GANAB – Neutral alpha-glucosidase AB, Homo sapiens (entries 1 to 284 of 1423)

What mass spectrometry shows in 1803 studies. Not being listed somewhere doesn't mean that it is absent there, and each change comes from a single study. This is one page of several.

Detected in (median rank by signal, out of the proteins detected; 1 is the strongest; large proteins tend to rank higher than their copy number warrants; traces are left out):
  TT cells; rank 20 of 8100 (1 study)
  HSMM-C3 cells; rank 18 of 4100 (1 study)
  SCaBER cells; rank 23 of 5400 (1 study)
  choroid plexus organoids; rank 26 of 6300 (1 study)
  HBLAK cells; rank 17 of 2400 (1 study)
  cultured cancer cells; rank 34 of 8300 (1 study)
  hepatic stellate cells; rank 31 of 6400 (1 study)
  VM-Cub-1 cells; rank 19 of 2400 (1 study)
  acute myeloid leukemia cells; rank 27 of 4300 (1 study)
  SW1710 cells; rank 21 of 2500 (1 study)
  Ewing sarcoma cells; rank 36 of 7300 (1 study)
  DKFZ-BT66 cells; rank 34 of 5700 (1 study)
  OMM2.3 cells; rank 26 of 3300 (1 study)
  liver sinusoidal endothelial cells; rank 39 of 6800 (1 study)
  MKL-1 cells (Homo sapiens with Merkel cell polyomavirus); rank 30 of 3900 (1 study)
  brainstem organoids; rank 28 of 3000 (1 study)
  RH36 cells; rank 35 of 4300 (1 study)
  Huh7 cells (Homo sapiens with SARS coronavirus); rank 44 of 6500 (1 study)
  HFF-1 cells (Homo sapiens with Human betaherpesvirus 5); rank 39 of 5100 (1 study)
  C-28/I2 cells; rank 34 of 3800 (1 study)
  patient-derived tumoroids; rank 46 of 6600 (1 study)
  Huh7 cells (Homo sapiens with MERS coronavirus); rank 48 of 6900 (1 study)
  iPSC-derived cardiac cells; rank 48 of 6800 (1 study)
  iPSC-derived podocytes; rank 35 of 3400 (1 study)
  PNT1A cells; rank 44 of 5300 (1 study)
  placenta barrier model; rank 52 of 7000 (1 study)
  LP-1 cells; rank 56 of 8100 (1 study)
  urothelial tumor cells; rank 38 of 3700 (1 study)
  NCH82 cells; rank 32 of 2600 (1 study)
  bladder cancer cell lines; rank 44 of 4900 (1 study)
  ME-1 cells; rank 49 of 5800 (1 study)
  Tig120 fibroblasts; rank 38 of 3500 (1 study)
  Mono-Mac-6 cells; rank 54 of 6000 (1 study)
  iPS cells; rank 41 of 3400 (5 studies, 40 to 290)
  92-1 cells; rank 39 of 2900 (1 study)
  medulloblastoma tumor; rank 66 of 8300 (1 study)
  MM6 cells; rank 57 of 5900 (1 study)
  Hep3B2.1-7 cells; rank 61 of 6600 (1 study)
  internal thoracic artery endothelial cells; rank 42 of 3000 (1 study)
  1411H cells; rank 35 of 2100 (1 study)
  medulloblastoma; rank 68 of 7700 (2 studies, 58 to 77)
  pancreatic duct-like organoids; rank 56 of 5200 (2 studies, 41 to 70)
  HSC-6 cells; rank 44 of 3200 (1 study)
  hepatic progenitor cells; rank 45 of 3400 (1 study)
  differentiated neural progenitor cells; rank 60 of 5900 (1 study)
  SK-N-SH cells; rank 45 of 3300 (1 study)
  H4 cells; rank 56 of 5100 (1 study)
  KG-1a cells; rank 61 of 6000 (1 study)
  enteroids; rank 63 of 6300 (1 study)
  glioblastoma stem cells; rank 43 of 2900 (2 studies, 41 to 45)
  PC-3 cells; rank 58 of 5200 (11 studies, middle half 52 to 150)
  urothelial tumoroids; rank 50 of 3800 (1 study)
  SU.86.86 cells; rank 72 of 7900 (1 study)
  IMR-90 cells; rank 71 of 7500 (1 study)
  KYSE-270 cells; rank 75 of 8300 (1 study)
  GAMG cells; rank 70 of 7000 (2 studies, 64 to 77)
  pancreatic cancer cell lines; rank 50 of 3500 (1 study)
  OPM-2 cells; rank 78 of 8100 (1 study)
  MDA-MB-468 cells; rank 65 of 5600 (5 studies, 43 to 240)
  TEX cells; rank 72 of 6800 (1 study)
  UPMM2 cells; rank 48 of 3000 (1 study)
  monocytes (Homo sapiens with Zika virus); rank 47 of 2800 (1 study)
  U251 cells; rank 65 of 5400 (3 studies, 58 to 160)
  ML-2 cells; rank 68 of 5800 (1 study)
  PLB-985 cells; rank 69 of 5900 (1 study)
  CHLA-266 cells; rank 47 of 2700 (1 study)
  endothelial cells; rank 46 of 2700 (2 studies, 34 to 59)
  SK-N-SH cells (Homo sapiens with Japanese encephalitis virus); rank 51 of 3200 (1 study)
  1321N1 cells; rank 94 of 11000 (1 study)
  fibroblasts (Homo sapiens with Human betaherpesvirus 5); rank 75 of 6900 (1 study)
  THP-1 cells (Homo sapiens with Semliki Forest virus); rank 64 of 4900 (1 study)
  hESC-derived organoids; rank 78 of 7200 (1 study)
  lentoid bodies; rank 87 of 8700 (1 study)
  pancreatic stroma; rank 42 of 2000 (1 study)
  bone marrow plasma cells; rank 67 of 4900 (2 studies, 66 to 68)
  SK-N-SH cells (Homo sapiens with West Nile virus); rank 54 of 3200 (1 study)
  UPMD2 cells; rank 54 of 3200 (1 study)
  A549 cells (Homo sapiens with Human adenovirus C serotype 5); rank 72 of 5600 (1 study)
  UPMM3 cells; rank 55 of 3200 (1 study)
  bone marrow mesenchymal stromal cells; rank 68 of 4800 (2 studies, 42 to 94)
  myospheres; rank 49 of 2500 (1 study)
  peripheral blood AML blasts; rank 74 of 5500 (1 study)
  hepatocyte-like cells; rank 57 of 3300 (1 study)
  NCI-H292 cells; rank 45 of 2000 (1 study)
  WM239A cells; rank 85 of 7200 (1 study)
  induced hepatocytes; rank 77 of 5900 (1 study)
  endometrial stromal cells; rank 36 of 1300 (1 study)
  peripheral blood leukemia cells; rank 76 of 5600 (3 studies, 75 to 91)
  pancreatic neuroendocrine neoplasm; rank 85 of 7000 (1 study)
  brain microvascular endothelial cells; rank 71 of 4900 (5 studies, 68 to 320)
  iPSC-derived cardioids; rank 69 of 4600 (1 study)
  peripheral blood leukocytes; rank 65 of 4100 (1 study)
  iPSC-derived endothelial cells; rank 84 of 6700 (1 study)
  OECM-1 cells; rank 84 of 6700 (1 study)
  HCCLM3 cells; rank 79 of 5800 (1 study)
  Hs 578T cells; rank 78 of 5600 (2 studies, 46 to 110)
  valve interstitial cells; rank 92 of 7600 (1 study)
  oocytes; rank 47 of 1900 (1 study)
  BPH1 cells; rank 43 of 1600 (1 study)
  SW1463 cells; rank 100 of 8600 (1 study)
  BT-549 cells; rank 85 of 5900 (4 studies, 47 to 200)
  cortical organoids; rank 77 of 4800 (5 studies, 54 to 120)
  451Lu cells; rank 70 of 4000 (1 study)
  LX-2 cells; rank 96 of 7300 (2 studies, 76 to 120)
  intestinal epithelial cell monolayers; rank 83 of 5500 (1 study)
  neural stem cells; rank 100 of 8400 (2 studies, 100 to 110)
  Huh7 cells; rank 93 of 6500 (14 studies, middle half 60 to 160)
  podocytes; rank 60 of 2700 (2 studies, 42 to 77)
  DKFZ-BT40 cells; rank 87 of 5600 (1 study)
  jejunal enteroids; rank 95 of 6700 (1 study)
  LS180 cells; rank 120 of 11000 (1 study)
  CHME3 cells; rank 72 of 3800 (1 study)
  HFF-1 cells (Homo sapiens with Monkeypox virus); rank 65 of 3000 (1 study)
  bronchial epithelial cells (Homo sapiens with Severe acute respiratory syndrome-related coronavirus); rank 87 of 5400 (1 study)
  skin fibroblasts; rank 74 of 3900 (10 studies, middle half 56 to 330)
  pericytes; rank 96 of 6500 (1 study)
  N/TERT-1 keratinocytes; rank 99 of 6900 (1 study)
  gastric cancer cell lines; rank 100 of 7500 (1 study)
  KM12L4a cells; rank 92 of 5600 (1 study)
  iPSC-derived astrocytes; rank 100 of 6800 (4 studies, 38 to 140)
  Huh-7 Lunet cells; rank 64 of 2700 (1 study)
  NT2-D1 cells; rank 86 of 4800 (1 study)
  CD34+ bone marrow cells; rank 80 of 4100 (1 study)
  exocrine pancreas parenchyma; rank 62 of 2500 (1 study)
  pancreatic β-like cell spheroids; rank 61 of 2400 (1 study)
  mesangial cells; rank 100 of 6800 (1 study)
  bronchial epithelial cells (Homo sapiens with Severe acute respiratory syndrome coronavirus 2); rank 93 of 5400 (1 study)
  SET-2 cells; rank 98 of 5900 (1 study)
  H226 cells; rank 72 of 3100 (1 study)
  dental pulp stem cells; rank 85 of 4400 (1 study)
  bone marrow stromal cells; rank 68 of 2800 (2 studies, 35 to 100)
  HFF cells infected with parasites (Toxoplasma gondii with Homo sapiens); rank 82 of 4000 (1 study)
  AML blasts; rank 98 of 5800 (2 studies, 71 to 130)
  iPSC-derived neural cells; rank 120 of 8300 (1 study)
  SCC-25 cells; rank 74 of 3300 (1 study)
  BJ-5ta cells; rank 100 of 6400 (1 study)
  A673 cells; rank 100 of 5900 (2 studies, 34 to 170)
  Huh7 cells (Homo sapiens with Dengue virus); rank 56 of 1800 (1 study)
  iris; rank 69 of 2800 (1 study)
  chorionic villi; rank 44 of 1100 (2 studies, 40 to 49)
  astrocytes; rank 84 of 4000 (3 studies, 49 to 120)
  iPSC-derived myoblasts; rank 100 of 5700 (1 study)
  CHP-212 cells; rank 59 of 1900 (1 study)
  foreskin fibroblasts; rank 74 of 3000 (3 studies, 48 to 170)
  SNU-423 cells; rank 110 of 6600 (1 study)
  COR-L24 cells; rank 120 of 8500 (1 study)
  bronchial epithelial cells; rank 83 of 3700 (3 studies, 12 to 730)
  ovarian tumor; rank 120 of 7300 (3 studies, 100 to 140)
  liver metastasis; rank 120 of 7000 (1 study)
  CD34+ hematopoietic stem/progenitor cells; rank 120 of 7000 (1 study)
  Huh7 cells (Homo sapiens with Poliovirus); rank 59 of 1800 (1 study)
  Calu-3 cells; rank 120 of 7400 (2 studies, 61 to 180)
  bone marrow stromal stem cells; rank 85 of 3700 (1 study)
  MCF7 and T47D cells; rank 120 of 7400 (1 study)
  NB4 cells; rank 98 of 4900 (2 studies, 81 to 120)
  myoblasts; rank 73 of 2700 (2 studies, 52 to 94)
  2102Ep cells; rank 80 of 3200 (1 study)
  HepAD38 cells; rank 94 of 4400 (1 study)
  WPMY-1 cells; rank 79 of 3100 (1 study)
  NUGC-4 cells; rank 69 of 2300 (1 study)
  PeTa cells; rank 87 of 3700 (1 study)
  intestinal organoid monolayers (Homo sapiens with microbial community); rank 120 of 6300 (1 study)
  RD cells; rank 130 of 7700 (2 studies, 55 to 200)
  astrocytes (Homo sapiens with Human immunodeficiency virus 1 with Severe acute respiratory syndrome coronavirus 2); rank 110 of 5600 (1 study)
  SF188 cells; rank 76 of 2800 (1 study)
  UM-UC-3 cells; rank 94 of 4100 (2 studies, 44 to 140)
  KBM-7 cells; rank 130 of 7500 (1 study)
  granulosa cells; rank 92 of 4000 (4 studies, 42 to 210)
  NCI-H1568 cells; rank 120 of 7200 (1 study)
  NCI-H660 cells; rank 140 of 9500 (1 study)
  cerebral organoids; rank 110 of 5400 (9 studies, middle half 60 to 120)
  SiHa cells (Homo sapiens with Human papillomavirus type 16); rank 93 of 3900 (1 study)
  osteoblasts; rank 120 of 7100 (1 study)
  testis; rank 92 of 3900 (2 studies, 45 to 140)
  22Rv1 cells; rank 110 of 5100 (9 studies, middle half 94 to 210)
  prostate cancer organoids; rank 130 of 7100 (1 study)
  dermal lymphatic endothelial cells; rank 100 of 4600 (1 study)
  THP-1 cells (Homo sapiens with Mycobacterium marinum); rank 83 of 3100 (1 study)
  KG-1 cells; rank 120 of 6000 (1 study)
  RERF-LC-KJ cells; rank 87 of 3300 (1 study)
  SK-MEL-28 cells; rank 130 of 7000 (2 studies, 120 to 140)
  fibroblasts; rank 120 of 5700 (6 studies, 77 to 220)
  craniopharyngioma; rank 93 of 3600 (1 study)
  cardiac fibroblasts; rank 88 of 3200 (2 studies, 69 to 110)
  SKOV3-IP1 cells; rank 120 of 6300 (1 study)
  HFFF2 cells (Homo sapiens with Human betaherpesvirus 5); rank 130 of 6800 (1 study)
  MDA-MB-415 cells; rank 99 of 4000 (1 study)
  aortic smooth muscle cells; rank 110 of 5300 (1 study)
  SCC13 cells; rank 100 of 4400 (1 study)
  Expi293F cells; rank 91 of 3400 (1 study)
  SK-N-BE(2) cells (Homo sapiens with Human alphaherpesvirus 3); rank 120 of 5600 (1 study)
  astrocytes (Homo sapiens with Severe acute respiratory syndrome coronavirus 2); rank 120 of 5600 (1 study)
  hepatocytes; rank 95 of 3500 (7 studies, 48 to 260)
  HLE-B3 cells; rank 110 of 4600 (1 study)
  low-density neutrophils; rank 92 of 3200 (1 study)
  N/TERT keratinocytes; rank 110 of 4700 (1 study)
  HPNE cells; rank 110 of 4900 (1 study)
  MEL202 R625G-DEG cells; rank 140 of 7900 (1 study)
  decidua; rank 71 of 1900 (1 study)
  peripheral blood mononuclear cells; rank 130 of 5900 (5 studies, 61 to 380)
  GSC456 glioblastoma stem cells; rank 140 of 7000 (1 study)
  OMM2.5 cells; rank 95 of 3400 (1 study)
  organotypic epidermis; rank 140 of 6700 (1 study)
  chronic lymphocytic leukemia cells; rank 100 of 3800 (3 studies, 53 to 230)
  Ewing sarcoma xenograft tumors (Homo sapiens with Mus musculus); rank 120 of 5600 (1 study)
  retinal pigment epithelium; rank 140 of 7100 (1 study)
  1BR3-hTERT cells; rank 140 of 7400 (1 study)
  RS4;11 cells; rank 130 of 5800 (1 study)
  vertebra bone marrow; rank 120 of 5400 (1 study)
  SKM-1 cells; rank 130 of 6000 (1 study)
  HFFF2 cells; rank 140 of 6700 (1 study)
  QBI-293 cells; rank 140 of 7000 (1 study)
  T47D cells; rank 110 of 4300 (8 studies, middle half 74 to 180)
  osteosarcoma cells; rank 140 of 7100 (1 study)
  B-ALL cells; rank 73 of 1800 (1 study)
  3D bone model; rank 99 of 3300 (1 study)
  ventricular zone; rank 87 of 2600 (1 study)
  HMC3 cells; rank 150 of 8100 (2 studies, 95 to 210)
  stem cell-derived cerebral organoids; rank 130 of 5600 (1 study)
  HEK293A cells; rank 110 of 4400 (1 study)
  A549 cells (Homo sapiens with Influenza B virus); rank 130 of 5300 (1 study)
  NCI-H1650 cells; rank 100 of 3300 (1 study)
  LNCaP AI cells; rank 140 of 6700 (1 study)
  Kasumi-1 cells; rank 120 of 4500 (3 studies, 43 to 620)
  pancreatic cancer cells; rank 140 of 6300 (3 studies, 32 to 200)
  U-87 MG cells; rank 120 of 5200 (4 studies, 86 to 220)
  BT12 cells; rank 84 of 2400 (1 study)
  stem cell-derived cardiomyocyte aggregates; rank 110 of 4000 (1 study)
  ReN-derived astrocytes; rank 84 of 2300 (1 study)
  OV231 cells; rank 150 of 7200 (1 study)
  NB1 cells; rank 160 of 8300 (2 studies, 130 to 190)
  THP-1 cells; rank 120 of 4400 (19 studies, middle half 95 to 220)
  giant cell tumor of bone cells; rank 150 of 7000 (1 study)
  Patu-T cells; rank 92 of 2800 (1 study)
  VCaP cells; rank 140 of 6300 (2 studies, 91 to 190)
  Caco-2 cells (Homo sapiens with Severe acute respiratory syndrome coronavirus 2); rank 120 of 5100 (4 studies, 79 to 180)
  differentiated neurons; rank 100 of 3200 (1 study)
  SK-N-SH cells (Homo sapiens with Severe acute respiratory syndrome coronavirus 2); rank 120 of 4600 (1 study)
  JeKo-1 cells; rank 130 of 5500 (1 study)
  EOL-1 cells; rank 140 of 5900 (1 study)
  EA.hy926 cells; rank 160 of 7900 (2 studies, 150 to 170)
  mesenchymal stem cells; rank 120 of 4800 (4 studies, 75 to 260)
  OVSAHO cells; rank 130 of 5000 (1 study)
  lung tumor; rank 120 of 4700 (5 studies, 57 to 390)
  melanoma; rank 160 of 7300 (3 studies, 73 to 250)
  D283 Med cells; rank 180 of 9600 (1 study)
  WaGa cells (Homo sapiens with Merkel cell polyomavirus); rank 120 of 4200 (1 study)
  thyroid gland; rank 120 of 4000 (3 studies, 78 to 360)
  endothelial colony forming cells; rank 170 of 8300 (1 study)
  myoblasts (Homo sapiens with Zika virus); rank 100 of 3300 (1 study)
  RPMI-8226 cells; rank 130 of 4900 (3 studies, 51 to 160)
  neural stem cell spheroids; rank 95 of 2600 (1 study)
  A549 cells (Homo sapiens with Influenza A virus); rank 160 of 7100 (4 studies, 110 to 250)
  pluripotent stem cell-derived neurons; rank 120 of 4100 (1 study)
  lens capsule; rank 48 of 680 (2 studies, 48 to 49)
  HFF-1 cells; rank 130 of 4700 (4 studies, 42 to 290)
  MM.1S cells; rank 140 of 5600 (8 studies, middle half 130 to 170)
  iPSC-derived skeletal muscle cells; rank 64 of 1200 (1 study)
  A375 cells; rank 140 of 5500 (15 studies, middle half 110 to 200)
  brown adipocytes; rank 100 of 3100 (1 study)
  vertebra; rank 140 of 5700 (1 study)
  skull bone marrow; rank 120 of 4300 (1 study)
  HFFF-TERT fibroblasts; rank 160 of 6900 (2 studies, 140 to 170)
  ERα-CALUX cells; rank 130 of 4700 (1 study)
  cancer-associated fibroblasts; rank 160 of 6700 (2 studies, 150 to 160)
  tumor pericytes; rank 140 of 5600 (1 study)
  293T cells; rank 140 of 5400 (2 studies, 74 to 210)
  AC16 cells; rank 160 of 6500 (2 studies, 150 to 160)
  pelvis; rank 140 of 5400 (1 study)
  H1299 cells; rank 170 of 7300 (3 studies, 86 to 390)
  SQ20B cells; rank 110 of 3200 (1 study)
  glioma stem cells; rank 160 of 7000 (3 studies, 130 to 220)
  KARPAS-45 cells; rank 110 of 3400 (1 study)
  pelvis bone marrow; rank 150 of 5500 (1 study)
  patient-derived glioblastoma cells; rank 130 of 4100 (1 study)
  AC16 cells (Homo sapiens with Severe acute respiratory syndrome coronavirus 2); rank 130 of 4400 (1 study)
  BT40 cells; rank 140 of 4600 (1 study)
  colorectal cancer organoids; rank 140 of 4600 (4 studies, 52 to 220)
  glioblastoma tumor; rank 110 of 3100 (1 study)
  LUHMES cells; rank 140 of 4700 (2 studies, 47 to 230)
  SeAx cells; rank 120 of 3500 (1 study)
  Huh7 cells (Homo sapiens with Severe acute respiratory syndrome coronavirus 2); rank 150 of 5900 (2 studies, 82 to 230)
  pancreas; rank 100 of 2600 (7 studies, 70 to 180)
  HL-60 cells; rank 140 of 4600 (6 studies, 32 to 2600)